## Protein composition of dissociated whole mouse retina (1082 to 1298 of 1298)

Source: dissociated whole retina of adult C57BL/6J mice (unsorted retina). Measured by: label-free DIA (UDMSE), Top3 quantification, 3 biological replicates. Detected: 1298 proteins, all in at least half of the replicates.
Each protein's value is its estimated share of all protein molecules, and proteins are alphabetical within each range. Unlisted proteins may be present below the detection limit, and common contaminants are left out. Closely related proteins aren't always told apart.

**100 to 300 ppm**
Gene	Accession	Protein name
Abhd10	Q6PE15	Palmitoyl-protein thioesterase ABHD10, mitochondrial
Abhd12	Q99LR1	Lysophosphatidylserine lipase ABHD12
Acp1	Q9D358	Low molecular weight phosphotyrosine protein phosphatase
Acsl3	Q9CZW4	Fatty acid CoA ligase Acsl3
Acyp1	P56376	Acylphosphatase-1
Ago1	Q8CJG1	Protein argonaute-1
Ahcyl2	Q68FL4	Putative adenosylhomocysteinase 3
Akr1b1	P45376	Aldo-keto reductase family 1 member B1
Akr1e2	Q9DCT1	1,5-anhydro-D-fructose reductase
Arf4	P61750	ADP-ribosylation factor 4
Arrb1	Q8BWG8	Beta-arrestin-1
Atp1a2	Q6PIE5	Sodium/potassium-transporting ATPase subunit alpha-2
Atp6v1f	Q9D1K2	V-type proton ATPase subunit F
Bbs5	Q9CZQ9	BBSome complex member BBS5
Bbs9	Q811G0	Protein PTHB1
Bdh1	Q80XN0	D-beta-hydroxybutyrate dehydrogenase, mitochondrial
Bnip3	O55003	BCL2/adenovirus E1B 19 kDa protein-interacting protein 3
Bzw2	Q91VK1	eIF5-mimic protein 1
Cav1	P49817	Caveolin-1
Ccar2	Q8VDP4	Cell cycle and apoptosis regulator protein 2
Cct6b	Q61390	T-complex protein 1 subunit zeta-2
Clptm1	Q8VBZ3	Putative lipid scramblase CLPTM1
Cul4b	A2A432	Cullin-4B
Dcakd	Q8BHC4	Dephospho-CoA kinase domain-containing protein
Dctn2	Q99KJ8	Dynactin subunit 2
Ddt	O35215	D-dopachrome decarboxylase
Ddx39a	Q8VDW0	ATP-dependent RNA helicase DDX39A
Des	P31001	Desmin
Dnajb4	Q9D832	DnaJ homolog subfamily B member 4
Dolk	Q8R2Y3	Dolichol kinase
Eif4g2	Q62448	Eukaryotic translation initiation factor 4 gamma 2
Eif5a	P63242	Eukaryotic translation initiation factor 5A-1
Eprs1	Q8CGC7	Bifunctional glutamate/proline--tRNA ligase
Fabp5	Q05816	Fatty acid-binding protein 5
Fgf2	P15655	Fibroblast growth factor 2
Fis1	Q9CQ92	Mitochondrial fission 1 protein
Fkbp1a	P26883	Peptidyl-prolyl cis-trans isomerase FKBP1A
Fundc2	Q9D6K8	FUN14 domain-containing protein 2
Glg1	Q61543	Golgi apparatus protein 1
Gnaq	P21279	Guanine nucleotide-binding protein G(q) subunit alpha
Gng2	P63213	Guanine nucleotide-binding protein G(I)/G(S)/G(O) subunit gamma-2
Hkdc1	Q91W97	Hexokinase HKDC1
Hpca	P84075	Neuron-specific calcium-binding protein hippocalcin
Impdh2	P24547	Inosine-5'-monophosphate dehydrogenase 2
Krt18	P05784	Keratin, type I cytoskeletal 18
Mad2l1	Q9Z1B5	Mitotic spindle assembly checkpoint protein MAD2A
Mogs	Q80UM7	Mannosyl-oligosaccharide glucosidase
Msi2	Q920Q6	RNA-binding protein Musashi homolog 2
Nipsnap1	O55125	Protein NipSnap homolog 1
Nup54	Q8BTS4	Nuclear pore complex protein Nup54
Oxsr1	Q6P9R2	Serine/threonine-protein kinase OSR1
Pcbp4	P57724	Poly(rC)-binding protein 4
Pex5l	Q8C437	PEX5-related protein
Ppil1	Q9D0W5	Peptidyl-prolyl cis-trans isomerase-like 1
Prep	Q9QUR6	Prolyl endopeptidase
Prmt1	Q9JIF0	Protein arginine N-methyltransferase 1
Prpf6	Q91YR7	Pre-mRNA-processing factor 6
Prps1	Q9D7G0	Ribose-phosphate pyrophosphokinase 1
Psmb1	O09061	Proteasome subunit beta type-1
Psmb8	P28063	Proteasome subunit beta type-8
Pygl	Q9ET01	Glycogen phosphorylase, liver form
Qdpr	Q8BVI4	Dihydropteridine reductase
Rab5c	P35278	Ras-related protein Rab-5C
Rcc2	Q8BK67	Protein RCC2
Rhoa	Q9QUI0	Transforming protein RhoA
Rpl36	P47964	Large ribosomal subunit protein eL36
Rpl9	P51410	Large ribosomal subunit protein uL6
Rps17	P63276	Small ribosomal subunit protein eS17
Rsl1d1	Q8BVY0	Ribosomal L1 domain-containing protein 1
Sart1	Q9Z315	U4/U6.U5 tri-snRNP-associated protein 1
Sec62	Q8BU14	Translocation protein SEC62
Septin11	Q8C1B7	Septin-11
Sin3a	Q60520	Paired amphipathic helix protein Sin3a
Slc25a20	Q9Z2Z6	Mitochondrial carnitine/acylcarnitine carrier protein
Slc25a33	Q3TZX3	Solute carrier family 25 member 33
Slc32a1	O35633	Vesicular inhibitory amino acid transporter
Smap	Q9R0P4	Small acidic protein
Smarca1	Q6PGB8	SWI/SNF-related matrix-associated actin-dependent regulator of chromatin subfamily A member 1
Smarca4	Q3TKT4	SWI/SNF-related matrix-associated actin-dependent regulator of chromatin subfamily A member 4
Smarce1	O54941	SWI/SNF-related matrix-associated actin-dependent regulator of chromatin subfamily E member 1
Sptb	P15508	Spectrin beta chain, erythrocytic
Srp14	P16254	Signal recognition particle 14 kDa protein
Stat1	P42225	Signal transducer and activator of transcription 1
Thumpd1	Q99J36	THUMP domain-containing protein 1
Tmem147	Q9CQG6	BOS complex subunit TMEM147
Tmem205	Q91XE8	Transmembrane protein 205
Tmem231	Q3U284	Transmembrane protein 231
U2af1l4	Q8BGJ9	Splicing factor U2AF 26 kDa subunit
Ube2i	P63280	SUMO-conjugating enzyme UBC9
Ube2v2	Q9D2M8	Ubiquitin-conjugating enzyme E2 variant 2
Ublcp1	Q8BGR9	Ubiquitin-like domain-containing CTD phosphatase 1
Zranb2	Q9R020	Zinc finger Ran-binding domain-containing protein 2

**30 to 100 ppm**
Gene name	Accession	Description
Actn3	O88990	Alpha-actinin-3
Adrm1	Q9JKV1	Proteasomal ubiquitin receptor ADRM1
Ago3	Q8CJF9	Protein argonaute-3
Aifm1	Q9Z0X1	Apoptosis-inducing factor 1, mitochondrial
Arf6	P62331	ADP-ribosylation factor 6
Atp1a4	Q9WV27	Sodium/potassium-transporting ATPase subunit alpha-4
Atp2a3	Q64518	Sarcoplasmic/endoplasmic reticulum calcium ATPase 3
Atp2b4	Q6Q477	Plasma membrane calcium-transporting ATPase 4
Atp5pf	P97450	ATP synthase peripheral stalk subunit F6, mitochondrial
Atp6v1g2	Q9WTT4	V-type proton ATPase subunit G 2
Bag5	Q8CI32	BAG family molecular chaperone regulator 5
Bdp1	Q571C7	Transcription factor TFIIIB component B'' homolog
Blvra	Q9CY64	Biliverdin reductase A
Camk2g	Q923T9	Calcium/calmodulin-dependent protein kinase type II subunit gamma
Cav2	Q9WVC3	Caveolin-2
Cltb	Q6IRU5	Clathrin light chain B
Cnga4	Q3UW12	Cyclic nucleotide-gated channel alpha-4
Cnot7	Q60809	CCR4-NOT transcription complex subunit 7
Cops4	O88544	COP9 signalosome complex subunit 4
Cops8	Q8VBV7	COP9 signalosome complex subunit 8
Csnk1a1	Q8BK63	Casein kinase I isoform alpha
Csnk2a2	O54833	Casein kinase II subunit alpha'
Dcun1d2	Q8BZJ7	DCN1-like protein 2
Dhrs7	Q9CXR1	Dehydrogenase/reductase SDR family member 7
Dkc1	Q9ESX5	H/ACA ribonucleoprotein complex subunit DKC1
Dnaja1	P63037	DnaJ homolog subfamily A member 1
Dnajb1	Q9QYJ3	DnaJ homolog subfamily B member 1
Dnajc11	Q5U458	DnaJ homolog subfamily C member 11
Dnm3	Q8BZ98	Dynamin-3
Dpf3	P58269	Zinc finger protein DPF3
Dpm1	O70152	Dolichol-phosphate mannosyltransferase subunit 1
Dr1	Q91WV0	Protein Dr1
Eno3	P21550	Beta-enolase
Eny2	Q9JIX0	Transcription and mRNA export factor ENY2
Exosc7	Q9D0M0	Exosome complex exonuclease RRP42
Fbxo22	Q78JE5	F-box only protein 22
Gna11	P21278	Guanine nucleotide-binding protein subunit alpha-11
Gnai3	Q9DC51	Guanine nucleotide-binding protein G(i) subunit alpha-3
Golt1b	Q9CR60	Vesicle transport protein GOT1B
Gstm2	P15626	Glutathione S-transferase Mu 2
Gstp2	P46425	Glutathione S-transferase P 2
Gstz1	Q9WVL0	Maleylacetoacetate isomerase
Gucy1a1	Q9ERL9	Guanylate cyclase soluble subunit alpha-1
Hcn1	O88704	Potassium/sodium hyperpolarization-activated cyclic nucleotide-gated channel 1
Hsd17b10	O08756	3-hydroxyacyl-CoA dehydrogenase type-2
Hspa2	P17156	Heat shock-related 70 kDa protein 2
Hspe1	Q64433	10 kDa heat shock protein, mitochondrial
Katnal2	Q9D3R6	Katanin p60 ATPase-containing subunit A-like 2
Kcnb2	A6H8H5	Potassium voltage-gated channel subfamily B member 2
Kctd12	Q6WVG3	BTB/POZ domain-containing protein KCTD12
Krt8	P11679	Keratin, type II cytoskeletal 8
Lap3	Q9CPY7	Cytosol aminopeptidase
Lgalsl	Q8VED9	Galectin-related protein
Lsmem1	Q3UQS2	Leucine-rich single-pass membrane protein 1
Mab21l1	O70299	Putative nucleotidyltransferase MAB21L1
Maoa	Q64133	Amine oxidase [flavin-containing] A
Mapre1	Q61166	Microtubule-associated protein RP/EB family member 1
Mecr	Q9DCS3	Enoyl-[acyl-carrier-protein] reductase, mitochondrial
Mrpl40	Q9Z2Q5	Large ribosomal subunit protein mL40
Mrps21	P58059	Small ribosomal subunit protein bS21m
Mtfp1	Q9CRB8	Mitochondrial fission process protein 1
Ncbp2	Q9CQ49	Nuclear cap-binding protein subunit 2
Ndufv2	Q9D6J6	NADH dehydrogenase [ubiquinone] flavoprotein 2, mitochondrial
Nop16	Q9CPT5	Nucleolar protein 16
Nras	P08556	GTPase NRas
Pdcl	Q9DBX2	Phosducin-like protein
Pex11b	Q9Z210	Peroxisomal membrane protein 11B
Pfn2	Q9JJV2	Profilin-2
Pgk2	P09041	Phosphoglycerate kinase 2
Pgp	Q8CHP8	Glycerol-3-phosphate phosphatase
Phf5a	P83870	PHD finger-like domain-containing protein 5A
Pithd1	Q8BWR2	PITH domain-containing protein 1
Pmm1	O35621	Phosphomannomutase 1
Polk	Q9QUG2	DNA polymerase kappa
Ppp1ca	P62137	Serine/threonine-protein phosphatase PP1-alpha catalytic subunit
Ppp5c	Q60676	Serine/threonine-protein phosphatase 5
Prpsap1	Q9D0M1	Phosphoribosyl pyrophosphate synthase-associated protein 1
Rab13	Q9DD03	Ras-related protein Rab-13
Rab33b	O35963	Ras-related protein Rab-33B
Rab39b	Q8BHC1	Ras-related protein Rab-39B
Rab3c	P62823	Ras-related protein Rab-3C
Rab3d	P35276	Ras-related protein Rab-3D
Rdh11	Q9QYF1	Retinol dehydrogenase 11
Rpl17	Q9CPR4	Large ribosomal subunit protein uL22
Rprd1a	Q8VDS4	Regulation of nuclear pre-mRNA domain-containing protein 1A
RtcA	Q9D7H3	RNA 3'-terminal phosphate cyclase
Sacm1l	Q9EP69	Phosphatidylinositol-3-phosphatase SAC1
Scamp1	Q8K021	Secretory carrier-associated membrane protein 1
Sec11a	Q9R0P6	Signal peptidase complex catalytic subunit SEC11A
Sec23a	Q01405	Protein transport protein Sec23A
Sh3gl1	Q62419	Endophilin-A2
Slc25a18	Q9DB41	Mitochondrial glutamate carrier 2
Slc25a31	Q3V132	ADP/ATP translocase 4
Slc25a35	Q5SWT3	Solute carrier family 25 member 35
Sltm	Q8CH25	SAFB-like transcription modulator
Snap23	O09044	Synaptosomal-associated protein 23
Spcs3	Q6ZWQ7	Signal peptidase complex subunit 3
Tagln2	Q9WVA4	Transgelin-2
Tbpl1	P62340	TATA box-binding protein-like 1
Tceal5	Q8CCT4	Transcription elongation factor A protein-like 5
Tfam	P40630	Transcription factor A, mitochondrial
Timm13	P62075	Mitochondrial import inner membrane translocase subunit Tim13
Tomm6	Q9CQN3	Mitochondrial import receptor subunit TOM6 homolog
Trappc1	Q5NCF2	Trafficking protein particle complex subunit 1
Trappc6b	Q9D289	Trafficking protein particle complex subunit 6B
Ubl4a	P21126	Ubiquitin-like protein 4A
Vapb	Q9QY76	Vesicle-associated membrane protein-associated protein B
Ybx3	Q9JKB3	Y-box-binding protein 3
Yy1	Q00899	Transcriptional repressor protein YY1
Zc3h18	Q0P678	Zinc finger CCCH domain-containing protein 18

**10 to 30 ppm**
Gene	Protein id	Name
Actn2	Q9JI91	Alpha-actinin-2
Ddx3x	Q62167	ATP-dependent RNA helicase DDX3X
Gnb2	P62880	Guanine nucleotide-binding protein G(I)/G(S)/G(T) subunit beta-2
Gucy2f	Q5SDA5	Retinal guanylyl cyclase 2
Pklr	P53657	Pyruvate kinase PKLR
Prdx4	O08807	Peroxiredoxin-4
Rab4a	P56371	Ras-related protein Rab-4A
Top2a	Q01320	DNA topoisomerase 2-alpha

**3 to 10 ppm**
Gene	Protein id	Name
Ckmt2	Q6P8J7	Creatine kinase S-type, mitochondrial
Cyct	P00015	Cytochrome c, testis-specific
Gnai1	B2RSH2	Guanine nucleotide-binding protein G(i) subunit alpha-1
Hbb-y	P02104	Hemoglobin subunit epsilon-Y2
Ptpra	P18052	Receptor-type tyrosine-protein phosphatase alpha
Rab37	Q9JKM7	Ras-related protein Rab-37

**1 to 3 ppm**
Symbol	Accession	Protein name
Hk3	Q3TRM8	Hexokinase-3